SNX4 Sorting nexin-4, Bos taurus [A1A4L0]

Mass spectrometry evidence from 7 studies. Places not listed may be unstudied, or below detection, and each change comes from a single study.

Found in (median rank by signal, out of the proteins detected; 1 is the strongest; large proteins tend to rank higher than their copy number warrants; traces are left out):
arcuate nucleus  #1300 of 4300 (1 study)
submandibular gland  #1700 of 3100 (1 study)
kidney  #2400 of 5200 (1 study)
granulosa cells  #2300 of 4100 (1 study)
anterior pituitary  #2300 of 3800 (1 study)
MDBK cells  #2100 of 3100 (1 study)
MDBK cells (Bos taurus with Caprine alphaherpesvirus 1)  #2200 of 3100 (1 study)
myoblasts  #2700 of 4800 (1 study)

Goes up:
primary bovine myoblast lines derived from skeletal muscle and expanded in culture; conventional differentiation medium vs undifferentiated myoblasts in myoblast medium: 1.4-fold (n=2)